## P02262, Histone H2A type 1 in Rattus norvegicus

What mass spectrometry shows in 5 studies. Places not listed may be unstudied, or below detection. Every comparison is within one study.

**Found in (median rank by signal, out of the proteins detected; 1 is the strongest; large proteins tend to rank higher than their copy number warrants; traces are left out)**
retina	no. 44 of 350 (1 study)
ovary	no. 520 of 2400 (1 study)
visual cortex	no. 840 of 1900 (1 study)
cultured neuronal cells	no. 2800 of 6300 (1 study)

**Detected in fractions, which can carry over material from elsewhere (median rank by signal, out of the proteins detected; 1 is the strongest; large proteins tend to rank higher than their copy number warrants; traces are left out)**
cultured neuronal cells, culture medium	no. 22 of 2900 (1 study)
precision-cut lung slices, culture medium	no. 15 of 220 (1 study)